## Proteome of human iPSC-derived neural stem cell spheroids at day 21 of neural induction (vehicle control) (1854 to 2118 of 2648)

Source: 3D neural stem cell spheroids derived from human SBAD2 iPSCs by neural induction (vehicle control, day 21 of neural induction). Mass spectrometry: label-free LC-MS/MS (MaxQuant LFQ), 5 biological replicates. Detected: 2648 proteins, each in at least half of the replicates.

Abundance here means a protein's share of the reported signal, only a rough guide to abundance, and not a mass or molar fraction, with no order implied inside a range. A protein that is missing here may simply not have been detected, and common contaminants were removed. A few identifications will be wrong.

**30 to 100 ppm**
- AAAS Aladin
- AARS2 Alanine--tRNA ligase, mitochondrial
- ABHD10 Palmitoyl-protein thioesterase ABHD10, mitochondrial
- ADD3 Gamma-adducin
- ADK Adenosine kinase
- AP3M1 AP-3 complex subunit mu-1
- ARFIP1 Arfaptin-1
- ARHGAP17 Rho GTPase-activating protein 17
- ARL6IP1 ADP-ribosylation factor-like protein 6-interacting protein 1
- ARL6IP5 PRA1 family protein 3
- ARPP19 cAMP-regulated phosphoprotein 19
- ARVCF Splicing regulator ARVCF
- ASAH1 Acid ceramidase
- ASPSCR1 Tether containing UBX domain for GLUT4
- BLVRA Biliverdin reductase A
- BLVRB Flavin reductase (NADPH)
- BRCC3 Lys-63-specific deubiquitinase BRCC36
- BRD3 Bromodomain-containing protein 3
- C11orf54 Ester hydrolase C11orf54
- CAST Calpastatin
- CBFB Core-binding factor subunit beta
- CCDC25 Coiled-coil domain-containing protein 25
- CCDC50 Coiled-coil domain-containing protein 50
- CDK3 Cyclin-dependent kinase 3
- CISD1 CDGSH iron-sulfur domain-containing protein 1
- CMAS N-acylneuraminate cytidylyltransferase
- COPS5 COP9 signalosome complex subunit 5
- CPSF2 Cleavage and polyadenylation specificity factor subunit 2
- CUL2 Cullin-2
- CUL5 Cullin-5
- CUTA Protein CutA
- CYB5A Cytochrome b5
- DCAF7 DDB1- and CUL4-associated factor 7
- DCAKD Dephospho-CoA kinase domain-containing protein
- DCLK1 Serine/threonine-protein kinase DCLK1
- DCPS m7GpppX diphosphatase
- DCTN4 Dynactin subunit 4
- DCUN1D1 DCN1-like protein 1
- DDX18 ATP-dependent RNA helicase DDX18
- DERA Deoxyribose-phosphate aldolase
- DNAJC3 DnaJ homolog subfamily C member 3
- DNMT1 DNA (cytosine-5)-methyltransferase 1
- ELAC2 Zinc phosphodiesterase ELAC protein 2
- ELP1 Elongator complex protein 1
- EPHA7 Ephrin type-A receptor 7
- EPN1 Epsin-1
- ERLIN1 Erlin-1
- EXOSC2 Exosome complex component RRP4
- EXOSC7 Exosome complex component RRP42
- FAF1 FAS-associated factor 1
- FNDC3A Fibronectin type-III domain-containing protein 3A
- FTO Alpha-ketoglutarate-dependent dioxygenase FTO
- GBE1 1,4-alpha-glucan-branching enzyme
- GCA Grancalcin
- GFUS GDP-L-fucose synthase
- GLYR1 Cytokine-like nuclear factor N-PAC
- GTF3C2 General transcription factor 3C polypeptide 2
- GUK1 Guanylate kinase
- HDAC1 Histone deacetylase 1
- HEBP2 Heme-binding protein 2
- HEXIM1 Protein HEXIM1
- HGS Hepatocyte growth factor-regulated tyrosine kinase substrate
- HLA-C HLA class I histocompatibility antigen, C alpha chain
- HOMER3 Homer protein homolog 3
- HPF1 Histone PARylation factor 1
- HSDL2 Hydroxysteroid dehydrogenase-like protein 2
- ILK Scaffold protein ILK
- KIF11 Kinesin-like protein KIF11
- KIF1A Kinesin-like protein KIF1A
- KLC2 Kinesin light chain 2
- LAMTOR5 Ragulator complex protein LAMTOR5
- MAPK8IP3 C-Jun-amino-terminal kinase-interacting protein 3
- MARCHF5 E3 ubiquitin-protein ligase MARCHF5
- MDC1 Mediator of DNA damage checkpoint protein 1
- METAP1 Methionine aminopeptidase 1
- MIX23 Protein MIX23
- MOB4 MOB-like protein phocein
- MRPS22 Small ribosomal subunit protein mS22
- MVD Diphosphomevalonate decarboxylase
- NACC1 Nucleus accumbens-associated protein 1
- NANS N-acetylneuraminate-9-phosphate synthase
- NCAPG Condensin complex subunit 3
- NCBP2 Nuclear cap-binding protein subunit 2
- NCSTN Nicastrin
- NDRG3 Protein NDRG3
- NDUFA10 NADH dehydrogenase [ubiquinone] 1 alpha subcomplex subunit 10, mitochondrial
- NDUFB10 NADH dehydrogenase [ubiquinone] 1 beta subcomplex subunit 10
- NDUFV2 NADH dehydrogenase [ubiquinone] flavoprotein 2, mitochondrial
- NEFL Neurofilament light polypeptide
- NELFCD Negative elongation factor C/D
- NIPSNAP2 Protein NipSnap homolog 2
- NIT1 Deaminated glutathione amidase
- NIT2 Omega-amidase NIT2
- NLN Neurolysin, mitochondrial
- NOSIP Nitric oxide synthase-interacting protein
- NOVA1 RNA-binding protein Nova-1
- NPLOC4 Nuclear protein localization protein 4 homolog
- NRBP1 Nuclear receptor-binding protein
- NRDC Nardilysin
- NT5C2 Cytosolic purine 5'-nucleotidase
- NT5DC2 5'-nucleotidase domain-containing protein 2
- NUDT15 Nucleotide triphosphate diphosphatase NUDT15
- NUFIP2 FMR1-interacting protein NUFIP2
- NUP188 Nucleoporin NUP188
- NUP85 Nuclear pore complex protein Nup85
- OSBP Oxysterol-binding protein 1
- OSBPL8 Oxysterol-binding protein-related protein 8
- PALS2 Protein PALS2
- PCYT2 Ethanolamine-phosphate cytidylyltransferase
- PIGK GPI-anchor transamidase
- PLS3 Plastin-3
- PLXNB2 Plexin-B2
- PNPT1 Polyribonucleotide nucleotidyltransferase 1, mitochondrial
- POGZ Pogo transposable element with ZNF domain
- POLR2H DNA-directed RNA polymerases I, II, and III subunit RPABC3
- PPIL4 Peptidyl-prolyl cis-trans isomerase-like 4
- PPM1B Protein phosphatase 1B
- PPP1R14B Protein phosphatase 1 regulatory subunit 14B
- PPP4R2 Serine/threonine-protein phosphatase 4 regulatory subunit 2
- PPP6R3 Serine/threonine-protein phosphatase 6 regulatory subunit 3
- PRKAG1 5'-AMP-activated protein kinase subunit gamma-1
- PRKAR2B cAMP-dependent protein kinase type II-beta regulatory subunit
- PRP4K Serine/threonine-protein kinase PRP4 homolog
- PRPF38A Pre-mRNA-splicing factor 38A
- PRR36 Proline-rich protein 36
- PTCD3 Small ribosomal subunit protein mS39
- PURB Transcriptional regulator protein Pur-beta
- PUS7 Pseudouridylate synthase 7 homolog
- RAB13 Ras-related protein Rab-13
- RAD21 Double-strand-break repair protein rad21 homolog
- RGMA Repulsive guidance molecule A
- ROCK2 Rho-associated protein kinase 2
- RPL37A Large ribosomal subunit protein eL43
- RRS1 Ribosome biogenesis regulatory protein homolog
- RSRC2 Arginine/serine-rich coiled-coil protein 2
- RUFY1 RUN and FYVE domain-containing protein 1
- S100A13 Protein S100-A13
- SCD5 Stearoyl-CoA desaturase 5
- SEC23IP SEC23-interacting protein
- SEC63 Translocation protein SEC63 homolog
- SEPTIN10 Septin-10
- SEPTIN6 Septin-6
- SKIC2 Superkiller complex protein 2
- SLC25A22 Mitochondrial glutamate carrier 1
- SNX5 Sorting nexin-5
- SPIN1 Spindlin-1
- SPTBN2 Spectrin beta chain, non-erythrocytic 2
- SS18 Protein SSXT
- STAT5B/STAT5A Signal transducer and activator of transcription 5B
- STAU2 Double-stranded RNA-binding protein Staufen homolog 2
- STK4 Serine/threonine-protein kinase 4
- STRN3 Striatin-3
- SVIL Supervillin
- TAB1 TGF-beta-activated kinase 1 and MAP3K7-binding protein 1
- TARBP2 RISC-loading complex subunit TARBP2
- TBC1D15 TBC1 domain family member 15
- TCF25 Ribosome quality control complex subunit TCF25
- TFCP2 Alpha-globin transcription factor CP2
- THOC6 THO complex subunit 6
- TIGAR Fructose-2,6-bisphosphatase TIGAR
- TIMM50 Mitochondrial import inner membrane translocase subunit TIM50
- TIMM8B Mitochondrial import inner membrane translocase subunit Tim8 B
- TM9SF4 Transmembrane 9 superfamily member 4
- TMEM33 Transmembrane protein 33
- TOR1AIP1 Torsin-1A-interacting protein 1
- TRAFD1 TRAF-type zinc finger domain-containing protein 1
- TRIM33 E3 ubiquitin-protein ligase TRIM33
- TRIR Telomerase RNA component interacting RNase
- TSFM Elongation factor Ts, mitochondrial
- TTC5 Tetratricopeptide repeat protein 5
- TTYH1 Protein tweety homolog 1
- TWF2 Twinfilin-2
- UBE2C Ubiquitin-conjugating enzyme E2 C
- UBE2Z Ubiquitin-conjugating enzyme E2 Z
- UBE3A Ubiquitin-protein ligase E3A
- UBFD1 Ubiquitin domain-containing protein UBFD1
- UBXN4 UBX domain-containing protein 4
- UQCRB Cytochrome b-c1 complex subunit 7
- UROD Uroporphyrinogen decarboxylase
- USP39 Ubiquitin carboxyl-terminal hydrolase 39
- USP47 Ubiquitin carboxyl-terminal hydrolase 47
- VPS26B Vacuolar protein sorting-associated protein 26B
- VPS28 Vacuolar protein sorting-associated protein 28 homolog
- VPS33A Vacuolar protein sorting-associated protein 33A
- VPS4A Vacuolar protein sorting-associated protein 4A
- WASF1 Actin-binding protein WASF1
- WDR12 Ribosome biogenesis protein WDR12
- WDR37 WD repeat-containing protein 37
- WDR43 WD repeat-containing protein 43
- WDR48 WD repeat-containing protein 48
- YKT6 Synaptobrevin homolog YKT6
- ZC3H15 Zinc finger CCCH domain-containing protein 15
- ZCCHC3 Zinc finger CCHC domain-containing protein 3

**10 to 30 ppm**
- AARSD1 Alanyl-tRNA editing protein Aarsd1
- ACBD7 Acyl-CoA-binding domain-containing protein 7
- ADPRS ADP-ribosylhydrolase ARH3
- AGFG1 Arf-GAP domain and FG repeat-containing protein 1
- AGO2 Protein argonaute-2
- ANK3 Ankyrin-3
- ANKS1A Ankyrin repeat and SAM domain-containing protein 1A
- ATG7 Ubiquitin-like modifier-activating enzyme ATG7
- ATP6V1E1 V-type proton ATPase subunit E 1
- ATXN7L3B Ataxin-7-like protein 3B
- BCR Breakpoint cluster region protein
- BROX BRO1 domain-containing protein BROX
- CDKN2AIP CDKN2A-interacting protein
- CFDP1 Craniofacial development protein 1
- CLPP ATP-dependent Clp protease proteolytic subunit, mitochondrial
- CSTF3 Cleavage stimulation factor subunit 3
- DDX27 Probable ATP-dependent RNA helicase DDX27
- DNAJC10 DnaJ homolog subfamily C member 10
- DRAP1 Dr1-associated corepressor
- EBP 3-beta-hydroxysteroid-Delta(8),Delta(7)-isomerase
- EFHD2 EF-hand domain-containing protein D2
- EPS15L1 Epidermal growth factor receptor substrate 15-like 1
- FAHD2A/FAHD2B Oxaloacetate tautomerase FAHD2A, mitochondrial
- FKBP2 Peptidyl-prolyl cis-trans isomerase FKBP2
- GINS4 DNA replication complex GINS protein SLD5
- GLMN Glomulin
- GLRX5 Glutaredoxin-related protein 5, mitochondrial
- GTF3C1 General transcription factor 3C polypeptide 1
- HEATR1 HEAT repeat-containing protein 1
- HEXA Beta-hexosaminidase subunit alpha
- IFT27 Intraflagellar transport protein 27 homolog
- ILVBL 2-hydroxyacyl-CoA lyase 2
- ITPA Inosine triphosphate pyrophosphatase
- LAS1L Ribosomal biogenesis protein LAS1L
- MAP1A Microtubule-associated protein 1A
- MCU Calcium uniporter protein, mitochondrial
- MMAB Corrinoid adenosyltransferase MMAB
- MRPL15 Large ribosomal subunit protein uL15m
- MTHFD1L Monofunctional C1-tetrahydrofolate synthase, mitochondrial
- MTX1 Metaxin-1
- MYCBP c-Myc-binding protein
- NDUFA7 NADH dehydrogenase [ubiquinone] 1 alpha subcomplex subunit 7
- NDUFB9 NADH dehydrogenase [ubiquinone] 1 beta subcomplex subunit 9
- NOC2L Nucleolar complex protein 2 homolog
- NUP43 Nucleoporin Nup43
- PANK4 4'-phosphopantetheine phosphatase
- PC Pyruvate carboxylase, mitochondrial
- PCCB Propionyl-CoA carboxylase beta chain, mitochondrial
- PDXK Pyridoxal kinase
- PEX19 Peroxisomal biogenesis factor 19
- PMVK Phosphomevalonate kinase
- POU2F1 POU domain, class 2, transcription factor 1
- PPP2R1B Serine/threonine-protein phosphatase 2A 65 kDa regulatory subunit A beta isoform
- PPP6C Serine/threonine-protein phosphatase 6 catalytic subunit
- PSMF1 Proteasome inhibitor PI31 subunit
- PTPN1 Tyrosine-protein phosphatase non-receptor type 1
- PTPN11 Tyrosine-protein phosphatase non-receptor type 11
- QRICH1 Transcriptional regulator QRICH1
- RHEB GTP-binding protein Rheb
- RNF214 RING finger protein 214
- SCAF4 SR-related and CTD-associated factor 4
- SGPL1 Sphingosine-1-phosphate lyase 1
- SHPK Sedoheptulokinase
- SMYD5 Protein-lysine N-trimethyltransferase SMYD5
- SZRD1 SUZ RNA-binding domain-containing
- TEX10 Testis-expressed protein 10
- TIAL1 Nucleolysin TIAR
- TLN2 Talin-2
- TMED4 Transmembrane emp24 domain-containing protein 4
- TRMT6 tRNA (adenine(58)-N(1))-methyltransferase non-catalytic subunit TRM6
- TTC38 Tetratricopeptide repeat protein 38
- ZMYND8 MYND-type zinc finger-containing chromatin reader ZMYND8